**cis-Aconitic acid**

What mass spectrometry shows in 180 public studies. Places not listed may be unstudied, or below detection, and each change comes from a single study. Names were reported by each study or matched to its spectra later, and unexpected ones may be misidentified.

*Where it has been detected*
* liver (Mus musculus)  13 studies
* blood plasma (Mus musculus)  10 studies
* blood serum (Homo sapiens)  9 studies
* blood plasma (Homo sapiens)  8 studies
* blood serum (Mus musculus)  7 studies
* K562 cells (Homo sapiens)  6 studies
* kidney (Mus musculus)  6 studies
* heart (Mus musculus)  5 studies
* feces (Homo sapiens)  4 studies
* skeletal muscle (Mus musculus)  4 studies
* cerebrospinal fluid (Mus musculus)  4 studies
* blood plasma (Rattus norvegicus)  4 studies
* cultured cells (Saccharomyces cerevisiae)  4 studies
* urine (Homo sapiens)  3 studies
* brain (Mus musculus)  3 studies
* fibroblasts (Homo sapiens)  2 studies
* liver (Homo sapiens)  2 studies
* cerebrospinal fluid (Homo sapiens)  2 studies
* HEK293 cells (Homo sapiens)  2 studies
* feces (Mus musculus)  2 studies
* quadriceps muscle (Mus musculus)  2 studies
* urine (Mus musculus)  2 studies
* heart ventricle (Mus musculus)  2 studies
* brown adipose tissue (Mus musculus)  2 studies
* lung (Mus musculus)  2 studies
* bone marrow-derived macrophages (Mus musculus)  2 studies
* retina (Mus musculus)  2 studies
* frontal cortex (Mus musculus)  2 studies
* hippocampus (Mus musculus)  2 studies
* spleen (Mus musculus)  2 studies
* urine (Rattus norvegicus)  2 studies
* liver (Rattus norvegicus)  2 studies
* cultured cells (Bacillus subtilis)  1 study
* root (Brassica napus with Plasmodiophora brassicae)  1 study
* cultured cells (Breviolum minutum)  1 study
* whole animal (Caenorhabditis elegans)  1 study
* L1 larva (Caenorhabditis elegans)  1 study
* larva (Danio rerio)  1 study
* embryo (Danio rerio)  1 study
* liver (Danio rerio)  1 study
* biofilm (Escherichia coli)  1 study
* cultured cells (Escherichia coli)  1 study
* latex (Hevea brasiliensis)  1 study
* keratinocytes (Homo sapiens)  1 study
* melanoma cells (Homo sapiens)  1 study
* DIPG cells (Homo sapiens)  1 study
* 786-O cells (Homo sapiens)  1 study
* HepG2 cells (Homo sapiens)  1 study
* skin fibroblasts (Homo sapiens)  1 study
* 8988T cells (Homo sapiens)  1 study
* melanoma xenograft tumor (Homo sapiens with Mus musculus)  1 study
* xenograft tumor (Homo sapiens with Mus musculus)  1 study
* HaCaT cells (Homo sapiens)  1 study
* brain organoids (Homo sapiens)  1 study
* MOLM-13 cells (Homo sapiens)  1 study
* midbrain organoids (Homo sapiens)  1 study
* saliva (Homo sapiens)  1 study
* BIN-67 cells (Homo sapiens)  1 study
* UOK262 cells (Homo sapiens)  1 study
* prostate tumor xenograft (Homo sapiens with Mus musculus)  1 study
* SGBS adipocytes (Homo sapiens)  1 study
* colorectal cancer cells (Homo sapiens)  1 study
* KURAMOCHI cells (Homo sapiens)  1 study
* left ventricle (Homo sapiens)  1 study
* primary tumor (Homo sapiens)  1 study
* metastatic tumor (Homo sapiens)  1 study
* JHOC-5 cells (Homo sapiens)  1 study
* skin-derived cells (Homo sapiens)  1 study
* BT-474 cells (Homo sapiens)  1 study
* lymphoblastoid cells (Homo sapiens)  1 study
* lung tumor (Homo sapiens)  1 study
* red blood cells (Homo sapiens)  1 study
* red blood cells (Homo sapiens with Plasmodium falciparum)  1 study
* SEM cells (Homo sapiens)  1 study
* HEK293T cells (Homo sapiens)  1 study
* natural killer cells (Homo sapiens)  1 study
* MDA-MB-231 cells (Homo sapiens)  1 study
* IMR-90 cells (Homo sapiens)  1 study
* A549 cells (Homo sapiens)  1 study
* MCF7 cells (Homo sapiens)  1 study
* U2OS cells (Homo sapiens)  1 study
* NALM-6 cells (Homo sapiens)  1 study
* SEM cells from CNS (Homo sapiens)  1 study
* embryo (Hordeum vulgare)  1 study
* seed (Lens culinaris)  1 study
* gut (Mus musculus)  1 study
* hindbrain (Mus musculus)  1 study
* feces (Mus musculus with Bacteroides acidifaciens)  1 study
* feces (Mus musculus with Clostridia)  1 study
* feces (Mus musculus with Escherichia coli)  1 study
* gastrocnemius muscle (Mus musculus)  1 study
* spinal cord (Mus musculus)  1 study
* cortical astrocytes (Mus musculus)  1 study
* tumor interstitial fluid (Mus musculus)  1 study
* blood (Mus musculus)  1 study
* C2C12 myoblasts (Mus musculus)  1 study
* soft tissue sarcoma (Mus musculus)  1 study
* podocytes (Mus musculus)  1 study
* skeletal muscle (tibialis anterior) (Mus musculus)  1 study
* skeletal muscle (upper arm) (Mus musculus)  1 study
* tumor-infiltrating neutrophils (Mus musculus)  1 study
* cecum (Mus musculus with microbial community)  1 study
* subcutaneous adipose tissue (Mus musculus)  1 study
* choroid plexus (Mus musculus)  1 study
* fetal brain (Mus musculus)  1 study
* fetal heart (Mus musculus)  1 study
* fetal liver (Mus musculus)  1 study
* placenta (Mus musculus)  1 study
* HY19636 cells (Mus musculus)  1 study
* MEL cells (Mus musculus)  1 study
* cecum (Mus musculus)  1 study
* extraocular muscle (Mus musculus)  1 study
* cortex (Mus musculus)  1 study
* peritoneal macrophages (Mus musculus)  1 study
* peritoneal macrophages (Mus musculus with Salmonella enterica)  1 study
* white adipose tissue (Mus musculus)  1 study
* amygdala (Mus musculus)  1 study
* cerebral cortex (Mus musculus)  1 study
* 3T3-L1 cells (Mus musculus)  1 study
* natural killer cells (Mus musculus)  1 study
* CD4+ T cells (Mus musculus)  1 study
* astrocytes (Mus musculus)  1 study
* CD8+ T cells (Mus musculus)  1 study
* colon (Mus musculus)  1 study
* cultured cells (Mycobacterium tuberculosis)  1 study
* leaf (Oryza sativa)  1 study
* infected red blood cells (Plasmodium falciparum with Homo sapiens)  1 study
* fruit (Prunus armeniaca)  1 study
* acorn (Quercus ilex)  1 study
* leaf (Quercus ilex)  1 study
* root (Quercus ilex)  1 study
* amniotic fluid (Rattus norvegicus)  1 study
* hippocampus (Rattus norvegicus)  1 study
* gastrocnemius muscle (Rattus norvegicus)  1 study
* heart (Rattus norvegicus)  1 study
* kidney (Rattus norvegicus)  1 study
* lung (Rattus norvegicus)  1 study
* brown adipose tissue (Rattus norvegicus)  1 study
* white adipose tissue (Rattus norvegicus)  1 study
* cerebrospinal fluid (Rattus norvegicus)  1 study
* cerebral cortex (Rattus norvegicus)  1 study
* right atrium (Rattus norvegicus)  1 study
* bone mesenchymal stem cells (Rattus norvegicus)  1 study
* cultured cells (Symbiodinium microadriaticum)  1 study
* cultured cells (Trypanosoma brucei brucei)  1 study
* seed (Vigna unguiculata)  1 study
* tadpole (Xenopus tropicalis)  1 study
* leaf (Zea mays)  1 study
* leaf (Zea mays with Cochliobolus heterostrophus)  1 study
* small intestine contents (microbial community with Mus musculus)  1 study
* cecal contents (microbial community with Mus musculus)  1 study
* feces (microbial community with Mus musculus)  1 study

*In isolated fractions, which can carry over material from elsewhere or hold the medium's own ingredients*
* LNCaP cells, culture medium (Homo sapiens)  1 study
* culture medium (Homo sapiens)  1 study
* DIPG cells, culture medium (Homo sapiens)  1 study
* cortical astrocytes, culture medium (Mus musculus)  1 study
* culture medium (Mus musculus)  1 study

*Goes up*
* mouse 3T3-L1 cells; MDI differentiation day 2 vs undifferentiated: 2.1-fold (n=3)
* mouse 3T3-L1 cells; MDI differentiation day 4 vs undifferentiated: 5.6-fold (n=3)
* mouse 3T3-L1 cells; MDI differentiation day 8 vs undifferentiated: 6.5-fold (n=3)
* mouse 3T3-L1 cells; day 7 of differentiation vs day 0, control siRNA: 2.2-fold (n=3)
* mouse 3T3-L1 cells; dimethyl-α-KG vs none, Idh3b siRNA, day 7 of differentiation: 2.3-fold (n=3)
* human 8988T pancreatic cancer cells; 1 mM dimethyl-alpha-ketoglutarate vs vehicle (methyl acetate): 1.7-fold (n=3)
* biofilms of Escherichia coli grown for 72 h in CFA medium; 0.25% MgSO4 vs 0.01% MgSO4: 1.7-fold (n=5)
* biofilms of Escherichia coli grown for 72 h in CFA medium; 0.40% MgSO4 vs 0.01% MgSO4: 2-fold (n=5)
* biofilms of Escherichia coli grown for 72 h in CFA medium; 0.50% MgSO4 vs 0.01% MgSO4: 1.9-fold (n=5)
* serum of male student race-walking athletes; 22 h after race walk vs before race walk: 1.7-fold (n=19)
* serum of adult mice after cecal ligation and puncture vs serum of adult mice after sham surgery; cecal ligation and puncture vs sham surgery, both gavaged with 12C-serine: 2.2-fold (n=4)
* cecal contents of adult C57BL/6 mice; streptomycin treatment vs untreated: 4.4-fold (n=4)
* Saccharomyces cerevisiae cells grown in YPAD medium; rapamycin vs DMSO, wild-type: 9.8-fold (n=4)
* Saccharomyces cerevisiae cells grown in YPAD medium; rapamycin vs DMSO, gem1 knockout: 7.9-fold (n=4)
* Saccharomyces cerevisiae cells grown in synthetic complete medium; GSH1 deletion vs wild type: 2.5-fold (n=5)
* met6 knockout Saccharomyces cerevisiae CEN.PK cells; 15 h methionine removal vs 0 h (methionine-supplemented): 12-fold (n=3)
* SAM1 SAM2 double-knockout Saccharomyces cerevisiae cells (CEN.PK); 4 h after SAM withdrawal vs 0 h: 3.9-fold (n=3)
* SAM1 SAM2 double-knockout Saccharomyces cerevisiae cells (CEN.PK); 6 h after SAM withdrawal vs 0 h: 7.5-fold (n=3)
* SAM1 SAM2 double-knockout Saccharomyces cerevisiae cells (CEN.PK); 15 h after SAM withdrawal vs 0 h: 12-fold (n=3)
* Bacillus subtilis mneP mneS mutant cells grown in LB; 0.15 mM MnCl2 vs untreated: 62-fold (n=3)
* Bacillus subtilis yqgC sodA double mutant cells grown in LB; 0.15 mM MnCl2 vs untreated: 7.2-fold (n=3)
* Bacillus subtilis yqgC sodA double mutant cells grown in LB vs Bacillus subtilis CU1065 cells grown in LB; yqgC sodA mutant vs wild type, both with 0.15 mM MnCl2: 6.2-fold (n=3)
* Bacillus subtilis CU1065 cells grown in LB; 0.15 mM MnCl2 for 60 min vs untreated, mneP mneS deletion: 4.8-fold (n=3)
* Bacillus subtilis CU1065 cells grown in LB; 0.15 mM MnCl2 for 60 min vs untreated, yqgC sodA deletion: 4.1-fold (n=3)
* human K562 cells; SHIN1 (1.25 uM, 48 h) vs vehicle, both in 2000 nM folic acid: 1.6-fold (n=3)
* human K562 cells; 100 nM folic acid for 4 days vs 2,000 nM folic acid: 1.8-fold (n=4)
* leaves of 14-day-old maize plants; Cochliobolus heterostrophus inoculation vs mock, both after heat stress and return to 28°C: 2.5-fold (n=4)
* human NALM6 leukemia cells; BCS plus copper chloride vs BCS alone: 2.3-fold (n=3)
* seeds of Lens culinaris cv. Anicia; late (24 h) vs early (12 h) imbibition at 25°C: 2.3-fold (n=3)
* seeds of Lens culinaris cv. Anicia; late (24 h) vs early (8 h) imbibition at 30°C: 2.1-fold (n=3)
* human SEM leukemia cells; BCS with CuCl2 rescue vs BCS alone: 5.6-fold (n=3)
* human SEM leukemia cells overexpressing AOX vs human SEM leukemia cells expressing RFP; AOX overexpression vs RFP, both treated with 50 uM BCS: 2.2-fold (n=3)
* human SEM leukemia cells; pyruvate and uridine supplementation vs none, both with 50 uM BCS: 2.8-fold (n=3)

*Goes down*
* human A549 lung carcinoma cells; mild starvation medium for 16 h vs control medium: 2-fold (n=4)
* human BIN-67 ovarian cancer cells; glucose deprivation (24 h) vs untreated: 4.2-fold (n=4)
* human BIN-67 ovarian cancer cells; glutamine deprivation (24 h) vs untreated: 5.2-fold (n=4)
* blood plasma of rats; bacitracin and streptomycin vs no antibiotics, both on normal diet: 1.9-fold (n=6)
* bone marrow-derived macrophages from mice, cultured with L929-conditioned medium; LPS priming and ATP stimulation vs untreated: 2.6-fold (n=4)
* human iPSC-derived brain organoids; PTEN and TP53 knockout vs wild type, both 4 months old: 1.8-fold (n=5)
* human iPSC-derived brain organoids; PTEN, TP53, CDKN2A and CDKN2B knockout vs wild type, both 4 months old: 1.5-fold (n=5)
* human BT-474 breast cancer cells (intracellular metabolites); 5 uM Fasnall vs untreated: 8-fold (n=3)
* human BT-474 breast cancer cells (intracellular metabolites); 40 uM Fasnall vs untreated: 21-fold (n=3)
* cultured bloodstream-form Trypanosoma brucei brucei strain 427 cells; MIPS15 (1 µM, 5 h) vs DMSO: 1.8-fold (n=4)
* Bacillus subtilis sodA mutant cells grown in LB; 0.15 mM MnCl2 vs untreated: 1.5-fold (n=3)
* human DIPG XVII H3K27M glioma cells; glutamine-free medium vs regular medium with glutamine: 2-fold (n=3)
* culture medium of human DIPG XVII H3K27M glioma cells; glutamine-free medium with alpha-ketoglutarate vs regular medium with glutamine: 4.3-fold (n=3)
* feces of germ-free C57BL/6 mice; Clostridia consortium colonization vs germ-free: 9.9-fold (n=4)
* feces of germ-free C57BL/6 mice; Escherichia coli colonization vs germ-free: 6.9-fold (n=3)
* feces of adult C57BL/6 mice; specific-pathogen-free microbiota vs germ-free: 6-fold (n=6)
* heart ventricles of 10-week-old male mice; Rev-erb alpha/beta cardiomyocyte knockout vs wild type, both harvested at ZT18: 2.2-fold (n=3)
* human HEK293T cells; SDHB knockout vs wild type: 4.6-fold (n=6)
* human HEK293T cells; UQCRC1 knockout vs wild type: 5-fold (n=6)
* HY19636 mouse pancreatic ductal adenocarcinoma cells; DON vs untreated: 1.6-fold (n=3)
* HY19636 mouse pancreatic ductal adenocarcinoma cells; DRP-104 vs untreated: 2-fold (n=3)
* mouse erythroleukemia (MEL) cells; AICAR (500 nM) vs vehicle, both in 2000 nM folic acid: 1.6-fold (n=3)
* mouse erythroleukemia (MEL) cells; GF109203X vs vehicle, both at 2000 nM folic acid: 2-fold (n=4)
* human NALM6 leukemia cells; BCS vs vehicle: 3.1-fold (n=3)
* human NALM6 leukemia cells; BCS vs vehicle: 2.7-fold (n=3)
* human SEM leukemia cells; BCS vs vehicle: 4.4-fold (n=3)
* human SEM leukemia cells expressing RFP; 50 uM BCS for 14 days vs vehicle, in RFP-expressing cells: 2.6-fold (n=3)
* human SEM leukemia cells; BCS vs vehicle: 2.6-fold (n=3)

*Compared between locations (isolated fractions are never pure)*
* Mus musculus; kidney vs liver: 6.1-fold higher (n=3)
* Mus musculus; liver vs kidney: 2.3-fold lower (n=3)
* Quercus ilex; root vs leaf: 1.7-fold lower (n=3)
* Mus musculus; tumor interstitial fluid vs plasma: 1.9-fold lower (n=14)